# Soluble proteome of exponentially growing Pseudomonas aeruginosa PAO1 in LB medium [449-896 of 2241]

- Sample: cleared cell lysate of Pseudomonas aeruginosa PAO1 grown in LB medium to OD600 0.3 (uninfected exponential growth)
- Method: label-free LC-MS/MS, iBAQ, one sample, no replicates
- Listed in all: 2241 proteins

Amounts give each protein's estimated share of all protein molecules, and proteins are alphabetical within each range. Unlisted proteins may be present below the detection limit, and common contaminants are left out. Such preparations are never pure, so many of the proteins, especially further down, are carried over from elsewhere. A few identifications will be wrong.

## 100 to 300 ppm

| Gene name | Protein id | Protein name |
| --- | --- | --- |
| acnA | Q9I3F5 | Aconitate hydratase A |
| adhA | Q9HTD9 | Alcohol dehydrogenase |
| aguA | Q9I6J9 | Agmatine deiminase |
| ahpF | Q9I6Z2 | Alkyl hydroperoxide reductase subunit F |
| algH | Q9RQ16 | UPF0301 protein AlgH |
| algQ | P15275 | Transcriptional regulatory protein AlgQ |
| algR | P26275 | Positive alginate biosynthesis regulatory protein |
| algU | Q06198 | RNA polymerase sigma-H factor |
| alkT | Q9HTK9 | Rubredoxin-NAD(+) reductase |
| amgK | Q9I5U1 | N-acetylmuramate/N-acetylglucosamine kinase |
| amgR | Q9HTY9 | DNA-binding dual transcriptional regulator OmpR |
| anr | P23926 | Transcriptional activator protein anr |
| ansB | Q9I407 | Glutaminase-asparaginase |
| apaG | Q9I5U6 | Protein ApaG |
| apeB | Q9HYZ3 | Probable M18 family aminopeptidase 2 |
| argB | Q9HTN2 | Acetylglutamate kinase |
| argH | P50987 | Argininosuccinate lyase |
| arnA | Q9HY63 | Bifunctional polymyxin resistance protein ArnA |
| arnB | Q9HY65 | UDP-4-amino-4-deoxy-L-arabinose--oxoglutarate aminotransferase |
| aroB | P34002 | 3-dehydroquinate synthase |
| aroC | Q9I344 | Chorismate synthase |
| aruG | P80358 | Arginine N-succinyltransferase subunit beta |
| astB | O50175 | N-succinylarginine dihydrolase |
| astD | O50174 | N-succinylglutamate 5-semialdehyde dehydrogenase |
| atoB | Q9I2A8 | Acetyl-CoA acetyltransferase |
| atpE | Q9HT15 | ATP synthase subunit c |
| betB | Q9HTJ1 | NAD/NADP-dependent betaine aldehyde dehydrogenase |
| bioA | Q9I693 | Adenosylmethionine-8-amino-7-oxononanoate aminotransferase |
| bioB | Q9I618 | Biotin synthase |
| bolA | Q9I584 | Morphogene protein BolA |
| cbrB | Q9HV73 | Two-component response regulator CbrB |
| cc4 | P00106 | Cytochrome c4 |
| ccoN1 | Q9I3G3 | Cytochrome-c oxidase |
| ccoO1 | Q9I3G4 | Cytochrome c oxidase, cbb3-type, CcoO subunit |
| ccoP1 | Q9I3G5 | Cbb3-type cytochrome c oxidase subunit |
| cheB1 | O87125 | Protein-glutamate methylesterase/protein-glutamine glutaminase 1 |
| cheZ | Q51434 | Protein phosphatase CheZ |
| cmk | Q9HZ70 | Cytidylate kinase |
| cmoA | Q9I5G3 | Carboxy-S-adenosyl-L-methionine synthase |
| coaD | Q9I6D1 | Phosphopantetheine adenylyltransferase |
| coaE | Q9HVP8 | Dephospho-CoA kinase |
| cyaY | Q9HTS5 | Iron-sulfur cluster assembly protein CyaY |
| cysB | G3XCU6 | Transcriptional regulator CysB |
| cysD | O50273 | Sulfate adenylyltransferase subunit 2 |
| cysK | Q9I0D3 | Cysteine synthase |
| cysM | Q9I526 | Cysteine synthase B |
| cysP | Q9I3L9 | Thiosulfate-binding protein |
| dapE | Q9I4H5 | Succinyl-diaminopimelate desuccinylase |
| darP | Q9HVU8 | Dual-action ribosomal maturation protein DarP |
| ddlB | Q9LCT6 | D-alanine--D-alanine ligase B |
| der | Q9HXJ8 | GTPase Der |
| dnaA | Q9I7C5 | Chromosomal replication initiator protein DnaA |
| dut | Q9HTN3 | Deoxyuridine 5'-triphosphate nucleotidohydrolase |
| dxs | Q9KGU7 | 1-deoxy-D-xylulose-5-phosphate synthase |
| eco | Q9I088 | Ecotin |
| eda | O68283 | 2-dehydro-3-deoxy-phosphogluconate aldolase |
| edd | P31961 | Phosphogluconate dehydratase |
| engB | Q9HT81 | Probable GTP-binding protein EngB |
| era | Q9XCX8 | GTPase Era |
| erdR | Q9HY22 | Response regulator ErdR |
| fadD1 | Q9HYU4 | Long-chain-fatty-acid--CoA ligase |
| fahA | Q9I2A2 | Fumarylacetoacetase |
| ffh | Q9HXP8 | Signal recognition particle protein |
| fleQ | G3XCV0 | Transcriptional regulator FleQ |
| fliA | P29248 | RNA polymerase sigma factor FliA |
| fmt | O85732 | Methionyl-tRNA formyltransferase |
| folA | Q9I6E3 | Dihydrofolate reductase |
| folE2 | Q9I351 | GTP cyclohydrolase 1 2 |
| ftsY | Q9I6C1 | Signal recognition particle receptor FtsY |
| fumC2 | Q51404 | Fumarate hydratase class II 2 |
| gap | P27726 | Glyceraldehyde-3-phosphate dehydrogenase |
| gcd | Q9I1I5 | Glucose dehydrogenase |
| gcdH | Q9I671 | Glutaryl-CoA dehydrogenase |
| gcvH1 | Q9I136 | Glycine cleavage system H protein 1 |
| gcvT2 | Q9I140 | Glycine cleavage system T protein |
| gdhB | Q9HZE0 | NAD-specific glutamate dehydrogenase |
| glcB | Q9I636 | Malate synthase G |
| glmM | Q9HV50 | Phosphoglucosamine mutase |
| glmS | Q9HT25 | Glutamine--fructose-6-phosphate aminotransferase [isomerizing] |
| glmU | Q9HT22 | Bifunctional protein GlmU |
| gloA | Q9HU72 | Lactoylglutathione lyase |
| gmk | Q9HTM2 | Guanylate kinase |
| gor | P23189 | Glutathione reductase |
| gpsA | Q9I3A8 | Glycerol-3-phosphate dehydrogenase [NAD(P)+] |
| gshB | Q9I697 | Glutathione synthetase |
| hemC | Q60169 | Porphobilinogen deaminase |
| hemE | P95458 | Uroporphyrinogen decarboxylase |
| hemF | P43898 | Oxygen-dependent coproporphyrinogen-III oxidase |
| hisB | Q9HU41 | Imidazoleglycerol-phosphate dehydratase |
| hisC1 | Q9HVX0 | Histidinol-phosphate aminotransferase 1 |
| hisC2 | Q9HZ68 | Histidinol-phosphate aminotransferase 2 |
| hisD | Q9HVW9 | Histidinol dehydrogenase |
| hisE | Q9HUB6 | Phosphoribosyl-ATP pyrophosphatase |
| hisF1 | Q9HU44 | Imidazole glycerol phosphate synthase subunit hisF1 |
| hisF2 | P72139 | Putative imidazole glycerol phosphate synthase subunit hisF2 |
| hisH1 | Q9HU42 | Imidazole glycerol phosphate synthase subunit HisH 1 |
| hisH2 | P72138 | Imidazole glycerol phosphate synthase subunit HisH 2 |
| hisZ | Q9HUM5 | ATP phosphoribosyltransferase regulatory subunit |
| hldE | Q9HUG9 | Bifunctional protein HldE |
| hpcC | Q9HWQ8 | 5-carboxy-2-hydroxymuconate semialdehyde dehydrogenase |
| hscA | Q51382 | Chaperone protein HscA homolog |
| hslO | Q9HTZ6 | 33 kDa chaperonin |
| hslV | Q9HUC6 | ATP-dependent protease subunit HslV |
| hutU | Q9HU83 | Urocanate hydratase |
| ibpA | Q9HZ98 | Heat-shock protein IbpA |
| icmP | Q9HW32 | Insulin-cleaving metalloproteinase outer membrane protein |
| ilvD | Q9I6E0 | Dihydroxy-acid dehydratase |
| ilvH | Q9HVA1 | Acetolactate synthase |
| ilvI | Q9HVA0 | Acetolactate synthase |
| ispF | P57708 | 2-C-methyl-D-erythritol 2,4-cyclodiphosphate synthase |
| ispG | Q9HXJ4 | 4-hydroxy-3-methylbut-2-en-1-yl diphosphate synthase (flavodoxin) |
| ispH | Q9HVM7 | 4-hydroxy-3-methylbut-2-enyl diphosphate reductase |
| kdsB | Q9HZM5 | 3-deoxy-manno-octulosonate cytidylyltransferase |
| kdsD | Q9HVW0 | Arabinose 5-phosphate isomerase KdsD |
| lecA | Q05097 | PA-I galactophilic lectin |
| lepA | Q9I5G8 | Elongation factor 4 |
| lepB | Q9I5G7 | Signal peptidase I |
| lipA | Q9HX25 | Lipoyl synthase |
| lolA | Q9I0M4 | Outer-membrane lipoprotein carrier protein |
| lon | Q9I2T9 | Lon protease |
| lpdV | Q9I1L9 | Dihydrolipoyl dehydrogenase |
| lptH | Q9HVV7 | Lipopolysaccharide export system protein LptH |
| lpxA | Q9X6P4 | Acyl-[acyl-carrier-protein]--UDP-N-acetylglucosamine O-acyltransferase |
| lpxD | Q9HXY6 | UDP-3-O-acylglucosamine N-acyltransferase |
| ltaE | Q9HTF1 | Low specificity L-threonine aldolase |
| maeA | Q9HYD5 | NAD-dependent malic enzyme |
| metG | Q9HYC7 | Methionine--tRNA ligase |
| metZ | P55218 | O-succinylhomoserine sulfhydrylase |
| mexA | P52477 | Multidrug resistance protein MexA |
| miaB | Q51470 | tRNA-2-methylthio-N(6)-dimethylallyladenosine synthase |
| minC | Q9HYZ7 | Probable septum site-determining protein MinC |
| mmsA | P28810 | Methylmalonate-semialdehyde dehydrogenase [acylating] |
| mmsB | P28811 | 3-hydroxyisobutyrate dehydrogenase |
| mnmA | Q9I0L2 | tRNA-specific 2-thiouridylase MnmA |
| mnmG | Q9HT09 | tRNA uridine 5-carboxymethylaminomethyl modification enzyme MnmG |
| moaB2 | Q9HZH7 | Molybdenum cofactor biosynthesis protein B |
| mpl | Q9HX07 | UDP-N-acetylmuramate--L-alanyl-gamma-D-glutamyl-meso-2,6-diaminoheptandioate ligase |
| mqo2 | Q9HVF1 | Probable malate:quinone oxidoreductase 2 |
| msrA | Q9HUF1 | Peptide methionine sulfoxide reductase MsrA |
| mtnA | Q9HZ65 | Methylthioribose-1-phosphate isomerase |
| mtnC | Q9I340 | Enolase-phosphatase E1 |
| mucB | P38108 | Sigma factor AlgU regulatory protein MucB |
| mupP | Q9HZ62 | N-acetylmuramic acid 6-phosphate phosphatase |
| murC | Q9HW02 | UDP-N-acetylmuramate--L-alanine ligase |
| murD | Q9HVZ9 | UDP-N-acetylmuramoylalanine--D-glutamate ligase |
| murF | Q9HVZ7 | UDP-N-acetylmuramoyl-tripeptide--D-alanyl-D-alanine ligase |
| murU | Q9I5U0 | N-acetylmuramate alpha-1-phosphate uridylyltransferase |
| nadC | P30819 | Nicotinate-nucleotide pyrophosphorylase [carboxylating] |
| nagZ | Q9HZK0 | Beta-hexosaminidase |
| nirS | P24474 | Nitrite reductase |
| nuh | Q9I6Y9 | Nonspecific ribonucleoside hydrolase |
| nuoB | Q9I0K0 | NADH-quinone oxidoreductase subunit B |
| nuoC | Q9I0J9 | NADH-quinone oxidoreductase subunit C/D |
| nuoF | Q9I0J7 | NADH-quinone oxidoreductase subunit F |
| nuoG | Q9I0J6 | NADH-quinone oxidoreductase subunit G |
| nuoI | Q9I0J4 | NADH-quinone oxidoreductase subunit I |
| oprF | P13794 | Outer membrane porin F |
| osmC | Q9I773 | Osmotically inducible protein OsmC |
| oxyR | Q9HTL4 | OxyR |
| P | Q9HU31 | Amino acid (Lysine/arginine/ornithine/histidine/octopine) ABC transporter periplasmic binding protein |
| PA0020 | Q9I7A7 | LysM domain-containing protein |
| PA0055 | Q9I777 | DUF1993 domain-containing protein |
| PA0068 | Q9I764 | Uncharacterized protein |
| PA0070 | Q9I762 | Gly-zipper_Omp domain-containing protein |
| PA0128 | Q9I704 | Protein YjdM |
| PA0148 | Q9I6Y4 | Adenine deaminase |
| PA0170 | Q9I6W2 | DUF1987 domain-containing protein |
| PA0309 | Q9I6I2 | DUF2059 domain-containing protein |
| PA0314 | Q9I6H7 | L-cysteine transporter of ABC system FliY |
| PA0318 | Q9I6H3 | FAA_hydrolase domain-containing protein |
| PA0399 | Q9I6A1 | Cystathionine beta-synthase |
| PA0400 | Q9I6A0 | Probable cystathionine gamma-lyase |
| PA0421 | Q9I692 | Amino_oxidase domain-containing protein |
| PA0460 | Q9I658 | DUF2780 domain-containing protein |
| PA0537 | Q9I5Z9 | LemA family protein |
| PA0542 | Q9I5Z4 | DUF1090 domain-containing protein |
| PA0664 | Q9I5Q7 | Polymer-forming cytoskeletal protein |
| PA0759 | Q9I5H0 | Folate-binding protein |
| PA0838 | Q9I5A2 | Glutathione peroxidase |
| PA0949 | Q9I509 | NAD(P)H dehydrogenase (quinone) |
| PA0959 | Q9I500 | HIT domain-containing protein |
| PA0961 | Q9I4Z8 | Probable cold-shock protein |
| PA1034 | Q9I4U0 | Zinc chelation protein SecC |
| PA1075 | Q9I4Q4 | DUF2288 domain-containing protein |
| PA1076 | Q9I4Q3 | Acetyl-CoA carboxylase alpha subunit |
| PA1122 | Q9I4L3 | Peptide deformylase |
| PA1127 | Q9I4K8 | Probable oxidoreductase |
| PA1202 | Q9I4D6 | Probable hydrolase |
| PA1244 | Q9I494 | QslA_E domain-containing protein |
| PA1295 | Q9I449 | YcgL domain-containing protein PA1295 |
| PA1344 | Q9I400 | Probable short-chain dehydrogenase |
| PA1440 | Q9I3Q7 | YecA family protein |
| PA1571 | Q9I3E6 | Multifunctional fatty acid oxidation complex subunit alpha |
| PA1579 | Q9I3D8 | Uncharacterized protein PA1579 |
| PA1742 | Q9I2Z5 | Probable amidotransferase |
| PA1748 | Q9I2Y9 | Probable enoyl-CoA hydratase/isomerase |
| PA1749 | Q9I2Y8 | N-acetyltransferase domain-containing protein |
| PA1768 | Q9I2X1 | Retropepsin-like aspartic endopeptidase domain-containing protein |
| PA1769 | Q9I2X0 | Putative phosphoenolpyruvate synthase regulatory protein |
| PA1789 | Q9I2V3 | Usp domain-containing protein |
| PA1837 | Q9I2Q8 | DUF934 domain-containing protein |
| PA1964 | Q9I2E0 | Probable ATP-binding component of ABC transporter |
| PA2044 | Q9I271 | Cysteine protease |
| PA2197 | Q9I1S0 | PKS_ER domain-containing protein |
| PA2204 | Q9I1R3 | Probable binding protein component of ABC transporter |
| PA2264 | Q9I1K9 | Gluconate 2-dehydrogenase subunit 3 family protein |
| PA2266 | Q9I1K7 | Probable cytochrome c |
| PA2330 | Q9I1E8 | Acyl-CoA_dh_N domain-containing protein |
| PA2433 | Q9I149 | Secreted protein |
| PA2483 | Q9I0Z9 | Bac_luciferase domain-containing protein |
| PA2553 | Q9I0T1 | Probable acyl-CoA thiolase |
| PA2582 | Q9I0Q4 | ProQ domain-containing protein |
| PA2630 | Q9I0K8 | JmjC domain-containing protein |
| PA2634 | Q9I0K4 | Isocitrate lyase |
| PA2734 | Q9I0A8 | Restriction endonuclease subunit S |
| PA2735 | Q9I0A7 | Site-specific DNA-methyltransferase (adenine-specific) |
| PA2754 | Q9I089 | DUF883 domain-containing protein |
| PA2770 | Q9I073 | Uncharacterized isomerase PA2770 |
| PA2823 | Q9I020 | DUF815 domain-containing protein |
| PA2828 | Q9I015 | Probable aminotransferase |
| PA2831 | Q9I012 | Peptidase M14 domain-containing protein |
| PA2957 | Q9HZP1 | Probable transcriptional regulator |
| PA3003 | Q9HZK2 | Peptidoglycan-binding protein CsiV |
| PA3004 | Q9HZK1 | S-methyl-5'-thioinosine phosphorylase |
| PA3009 | Q9HZJ7 | Uncharacterized protein |
| PA3017 | Q9HZI9 | Universal stress protein |
| PA3019 | Q9HZI7 | Probable ATP-binding component of ABC transporter |
| PA3021 | Q9HZI5 | LprI domain-containing protein |
| PA3022 | Q9HZI4 | MOSC domain-containing protein |
| PA3046 | Q9HZG2 | DUF469 domain-containing protein |
| PA3085 | Q9HZC3 | DUF1315 family protein |
| PA3123 | Q9HZA1 | RidA family protein |
| PA3173 | Q9HZ61 | Probable short-chain dehydrogenase |
| PA3205 | Q9HZ35 | LTXXQ domain protein |
| PA3208 | Q9HZ32 | Putative NAD(P)H nitroreductase |
| PA3262 | Q9HYX8 | Peptidyl-prolyl cis-trans isomerase |
| PA3302 | G3XD52 | MaoC-like domain-containing protein |
| PA3349 | Q9HYP7 | Probable chemotaxis protein |
| PA3453 | Q9HYF3 | UPF0502 protein PA3453 |
| PA3481 | Q9HYC8 | Iron-sulfur cluster carrier protein |
| PA3496 | Q9HYB3 | Leucyl-tRNA synthetase |
| PA3659 | Q9HXY0 | Probable aminotransferase |
| PA3675 | Q9HXW5 | DUF4197 domain-containing protein |
| PA3723 | Q9HXR8 | Probable FMN oxidoreductase |
| PA3762 | Q9HXN3 | NGG1p interacting factor NIF3 |
| PA3793 | Q9HXK4 | DUF5629 domain-containing protein |
| PA3804 | Q9HXJ3 | HTH cro/C1-type domain-containing protein |
| PA3836 | Q9HXG8 | ABC transporter substrate-binding protein |
| PA3842 | G3XD93 | Probable chaperone |
| PA3922 | Q9HX91 | Uncharacterized protein PA3922 |
| PA3931 | Q9HX85 | Methionine ABC transporter substrate-binding protein |
| PA3979 | Q9HX39 | DUF1820 family protein |
| PA3981 | Q9HX38 | PhoH domain-containing protein |
| PA3983 | Q9HX36 | Magnesium and cobalt efflux protein CorC |
| PA4015 | Q9HX12 | MaoC-like domain-containing protein |
| PA4061 | Q9HWW7 | Probable thioredoxin |
| PA4068 | Q9HWW0 | Probable epimerase |
| PA4129 | Q9HWQ2 | DUF934 domain-containing protein |
| PA4135 | Q9HWP6 | Probable transcriptional regulator |
| PA4336 | Q9HW65 | DJ-1_PfpI domain-containing protein |
| PA4400 | Q9HW06 | Probable pyrophosphohydrolase |
| PA4440 | Q9HVX5 | Thioesterase domain-containing protein |
| PA4445 | Q9HVX2 | GTP cyclohydrolase 1 type 2 homolog |
| PA4458 | Q9HVV9 | 3-deoxy-D-manno-octulosonate 8-phosphate phosphatase KdsC |
| PA4461 | Q9HVV6 | Lipopolysaccharide export system ATP-binding protein LptB |
| PA4564 | Q9HVM0 | CreA protein |
| PA4632 | Q9HVF9 | Peptidase_M48 domain-containing protein |
| PA4636 | Q9HVF5 | PlsC domain-containing protein |
| PA4639 | Q9HVF2 | Lipoprotein |
| PA4642 | Q9HVF0 | Aminopeptidase |
| PA4676 | Q9HVB9 | Carbonic anhydrase |
| PA4685 | Q9HVB0 | Chromosome partitioning protein |
| PA4686 | Q9HVA9 | Chromosome partitioning protein ParA |
| PA4753 | P95453 | Probable RNA-binding protein PA4753 |
| PA4853 | Q9HUW0 | Putative Fis-like DNA-binding protein |
| PA4960 | Q9HUK5 | Probable phosphoserine phosphatase |
| PA5062 | Q9HUC1 | Polyhydroxyalkanoic acid system protein |
| PA5064 | Q9HUB9 | SCP2 domain-containing protein |
| PA5080 | Q9HUA3 | Proline iminopeptidase |
| PA5139 | Q9HU45 | PBPb domain-containing protein |
| PA5176 | Q9HU13 | Nudix hydrolase domain-containing protein |
| PA5217 | Q9HTX3 | Probable binding protein component of ABC iron transporter PA5217 |
| PA5232 | Q9HTV8 | Biotin_lipoyl_2 domain-containing protein |
| PA5289 | Q9HTR5 | Ubiquinone biosynthesis accessory factor UbiK |
| PA5301 | Q9HTQ3 | Probable transcriptional regulator |
| PA5303 | Q9HTQ1 | RidA family protein |
| PA5305 | Q9HTP9 | DUF1318 domain-containing protein |
| PA5314 | Q9HTP0 | Cupin_3 domain-containing protein |
| PA5335 | Q9HTM3 | YicC family protein |
| PA5343 | Q9HTL5 | Epimerase domain-containing protein |
| PA5406 | Q9HTF8 | Cell division protein ZapB |
| PA5407 | Q9HTF7 | Cell division protein ZapA |
| PA5472 | Q9HT98 | Amino acid abc transporter substrate-binding paat family protein |
| PA5475 | Q9HT95 | Acetyltransferase PA5475 |
| PA5494 | Q9HT79 | DUF2782 domain-containing protein |
| PA5507 | Q9HT66 | Isochorismatase domain-containing protein |
| PA5521 | Q9HT52 | Probable short-chain dehydrogenase |
| PA5527 | Q9HT46 | SMI1_KNR4 domain-containing protein |
| PA5528 | Q9HT45 | Tim44 domain-containing protein |
| pal | Q9I4Z4 | Peptidoglycan-associated lipoprotein |
| panC | Q9HV69 | Pantothenate synthetase |
| pchB | Q51507 | Isochorismate pyruvate lyase |
| pchE | G3XCV2 | Pyochelin synthetase PchE |
| pcm | P45683 | Protein-L-isoaspartate O-methyltransferase |
| pcrH | Q9I325 | Regulatory protein PcrH |
| pdxH | Q9I4S5 | Pyridoxine/pyridoxamine 5'-phosphate oxidase |
| pdxJ | Q9I5G5 | Pyridoxine 5'-phosphate synthase |
| pepN | Q9HZC5 | Aminopeptidase N |
| pgl | Q9X2N2 | 6-phosphogluconolactonase |
| pheA | Q9HZ67 | Bifunctional chorismate mutase/prephenate dehydratase |
| phhC | P43336 | Aromatic-amino-acid aminotransferase |
| phzS | Q9HWG9 | 5-methylphenazine-1-carboxylate 1-monooxygenase |
| pilJ | P42257 | Protein PilJ |
| pilO | G3XD51 | Type IV pilus inner membrane component PilO |
| pmbA | Q9HVU9 | PmbA protein |
| pmrA | Q9HV32 | Response regulator protein PmrA |
| polA | Q9HT80 | DNA polymerase I |
| ppiA | Q59641 | Peptidyl-prolyl cis-trans isomerase A |
| ppiD | Q9I2T8 | Peptidylprolyl isomerase |
| prfA | P42806 | Peptide chain release factor 1 |
| prfC | Q9HXB0 | Peptide chain release factor 3 |
| prlC | Q9I765 | Oligopeptidase A |
| prmA | Q9HUW3 | Ribosomal protein L11 methyltransferase |
| proB | Q9HVL9 | Glutamate 5-kinase |
| proC | P22008 | Pyrroline-5-carboxylate reductase |
| prpB | Q9I5E2 | 2-methylisocitrate lyase |
| prpC | Q9I5E3 | Citrate synthase |
| pscE | Q9I317 | Type 3 secretion system chaperone PscE |
| psd | Q9HUK8 | Phosphatidylserine decarboxylase proenzyme |
| purK | P72158 | N5-carboxyaminoimidazole ribonucleotide synthase |
| purT | Q9HXP3 | Formate-dependent phosphoribosylglycinamide formyltransferase |
| purU1 | Q9HW87 | Formyltetrahydrofolate deformylase |
| putA | Q9I5F6 | Bifunctional protein PutA |
| pvdA | Q51548 | L-ornithine N(5)-monooxygenase |
| pyrB | Q59653 | Aspartate carbamoyltransferase catalytic subunit |
| pyrC | P72170 | Dihydroorotase |
| pyrC' | Q51551 | Dihydroorotase-like protein |
| pyrD | Q9HZF8 | Dihydroorotate dehydrogenase (quinone) |
| pyrF | Q59654 | Orotidine 5'-phosphate decarboxylase |
| pyrR | Q9X6W6 | Bifunctional protein PyrR |
| qor | P43903 | Quinone oxidoreductase |
| queF | Q9I037 | NADPH-dependent 7-cyano-7-deazaguanine reductase |
| rapA | Q9HYT6 | RNA polymerase-associated protein RapA |
| ratA | O68560 | Ribosome association toxin RatA |
| rbfA | Q9HV56 | Ribosome-binding factor A |
| rhdA | Q9HUK9 | Thiosulfate sulfurtransferase |
| rhlE | Q9I689 | ATP-dependent RNA helicase RhlE |
| ribA | Q9HWY1 | GTP cyclohydrolase-2 |
| rimM | Q9HXQ0 | Ribosome maturation factor RimM |
| rimO | Q9I541 | Ribosomal protein uS12 methylthiotransferase RimO |
| rimP | Q9HV53 | Ribosome maturation factor RimP |
| rlmE | P95454 | Ribosomal RNA large subunit methyltransferase E |
| rlmN | Q51385 | Dual-specificity RNA methyltransferase RlmN |
| rluB | Q9HZ55 | Ribosomal large subunit pseudouridine synthase B |
| rmlA | Q9HU22 | Glucose-1-phosphate thymidylyltransferase |
| rnt | Q9HY82 | Ribonuclease T |
| rpiA | Q9I6G1 | Ribose-5-phosphate isomerase A |
| rsmG | Q9HT10 | Ribosomal RNA small subunit methyltransferase G |
| rsmH | Q9HVZ5 | Ribosomal RNA small subunit methyltransferase H |
| sctF | P95434 | Type 3 secretion system needle filament protein |
| sdhE | Q9I5G9 | FAD assembly factor SdhE |
| secY | Q9HWF5 | Protein translocase subunit SecY |
| selD | Q9I383 | Selenide, water dikinase |
| smpB | Q9HV40 | SsrA-binding protein |
| sodA | P53652 | Superoxide dismutase [Mn] |
| soj | Q9HT11 | Chromosome partitioning protein Soj |
| speA | Q9HUX1 | Biosynthetic arginine decarboxylase |
| speD | Q9I5R7 | S-adenosylmethionine decarboxylase proenzyme |
| spuE | Q9I6J0 | Spermidine-binding periplasmic protein SpuE |
| spuI | Q9I6J5 | Probable glutamine synthetase |
| sseA | Q9I452 | Probable 3-mercaptopyruvate sulfurtransferase |
| surE | Q9HY05 | 5'-nucleotidase SurE |
| tatA | Q9HUB5 | Sec-independent protein translocase protein TatA |
| tgt | Q9HXH9 | Queuine tRNA-ribosyltransferase |
| thiD | Q9HX41 | Phosphomethylpyrimidine kinase |
| thrH | Q9I2Y2 | Phosphoserine phosphatase ThrH |
| thyA | Q9I6F1 | Thymidylate synthase |
| topA | Q9HZJ5 | DNA topoisomerase 1 |
| trhO | Q9I583 | tRNA uridine(34) hydroxylase |
| trmB | Q9I6B3 | tRNA (guanine-N(7)-)-methyltransferase |
| trmJ | Q9HXI5 | tRNA (cytidine/uridine-2-O-)-methyltransferase TrmJ |
| trpA | P07344 | Tryptophan synthase alpha chain |
| trpB | P07345 | Tryptophan synthase beta chain |
| trpC | P20577 | Indole-3-glycerol phosphate synthase |
| trpG | P20576 | Anthranilate synthase component 2 |
| tsaD | Q9I5V7 | tRNA N6-adenosine threonylcarbamoyltransferase |
| tssB1 | Q9I749 | Type VI secretion system sheath protein TssB1 |
| tssC1 | Q9I748 | Type VI secretion system sheath protein TssC1 |
| tusA | Q9I3F3 | Sulfur carrier protein TusA |
| ung | Q9I5H9 | Uracil-DNA glycosylase |
| uvrA | Q9HWG0 | UvrABC system protein A |
| uvrD | G3XD04 | DNA helicase |
| vfr | P55222 | cAMP-activated global transcriptional regulator Vfr |
| wbpG | Q9HZ78 | LPS biosynthesis protein WbpG |
| xenB | Q9HW45 | Xenobiotic reductase |
| yacG | Q9HVP7 | DNA gyrase inhibitor YacG |

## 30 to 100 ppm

| Symbol | Accession | Description |
| --- | --- | --- |
| atpB | Q9HT14 | ATP synthase subunit a |
| bkdB | Q9I1M0 | Lipoamide acyltransferase component of branched-chain alpha-keto acid dehydrogenase complex |
| cysE | Q9HXI6 | Serine O-acetyltransferase |
| dxr | Q9KGU6 | 1-deoxy-D-xylulose 5-phosphate reductoisomerase |
| fleN | G3XD64 | Antiactivator FleN |
| fliS | Q9I4N6 | Flagellar secretion chaperone FliSB |
| folC | Q9HZA8 | Dihydrofolate synthase/folylpolyglutamate synthase |
| folK | Q9HV71 | 2-amino-4-hydroxy-6-hydroxymethyldihydropteridine pyrophosphokinase |
| folP | Q9HV49 | Dihydropteroate synthase |
| fumC1 | Q9I587 | Fumarate hydratase class II 1 |
| gmhB | Q9I7C0 | D-glycero-beta-D-manno-heptose-1,7-bisphosphate 7-phosphatase |
| hchA | Q9I4K0 | Protein/nucleic acid deglycase HchA |
| ilvA1 | Q9I6G0 | L-threonine dehydratase |
| lptE | Q9HX32 | LPS-assembly lipoprotein LptE |
| msrB | Q9I016 | Peptide methionine sulfoxide reductase MsrB |
| mtnD | Q9I341 | Acireductone dioxygenase |
| nqrA | Q9HZK6 | Na(+)-translocating NADH-quinone reductase subunit A |
| orn | P57665 | Oligoribonuclease |
| PA0250 | Q9I6N9 | CBS domain-containing protein |
| PA0578 | Q9I5V9 | GatB/YqeY domain-containing protein |
| PA1096 | Q9I4N5 | Flagellar protein FliT |
| PA1171 | Q9I4G6 | Probable transglycolase |
| PA2069 | Q9I246 | Probable carbamoyl transferase |
| PA2971 | Q9HZN3 | 23S rRNA accumulation protein YceD |
| PA3566 | Q9HY51 | ABM domain-containing protein |
| PA3726 | Q9HXR6 | YaeQ family protein |
| PA3819 | Q9HXI3 | Rick_17kDa_Anti domain-containing protein |
| PA3849 | Q9HXF7 | Nucleoid-associated protein PA3849 |
| PA4434 | Q9HVY1 | Probable oxidoreductase |
| PA4465 | Q9HVV3 | Nucleotide-binding protein PA4465 |
| PA4576 | Q9HVK8 | Endopeptidase La |
| PA4842 | Q9HUW8 | DUF2333 family protein |
| PA5229 | Q9HTW1 | EVE domain-containing protein |
| PA5258 | Q9HTT7 | Heme biosynthesis operon protein HemX |
| parC | Q9HUK1 | DNA topoisomerase 4 subunit A |
| parE | Q9HUJ8 | DNA topoisomerase 4 subunit B |
| pcnB | Q9HV72 | Poly(A) polymerase I |
| pgi | Q9HV67 | Glucose-6-phosphate isomerase |
| phzB1 | O69753 | Phenazine biosynthesis protein PhzB1 |
| pncB1 | Q9HUP4 | Nicotinate phosphoribosyltransferase 1 |
| queA | Q9HXH8 | S-adenosylmethionine:tRNA ribosyltransferase-isomerase |
| recR | Q9I3H9 | Recombination protein RecR |
| rsmA | Q9I5U5 | Ribosomal RNA small subunit methyltransferase A |
| ruvA | Q51425 | Holliday junction branch migration complex subunit RuvA |
| sbp | Q9I6K7 | Sulfate-binding protein |
| sdhC | Q9I3D7 | Succinate dehydrogenase cytochrome b556 subunit |
| tmk | Q9HZN8 | Thymidylate kinase |
| ttcA | Q9I4E6 | tRNA-cytidine(32) 2-sulfurtransferase |
| wbpH | G3XD85 | Probable glycosyltransferase WbpH |
| yidC | Q9HT06 | Membrane protein insertase YidC |
| zipA | Q9I3I5 | Cell division protein ZipA |
| zwf | O68282 | Glucose-6-phosphate 1-dehydrogenase |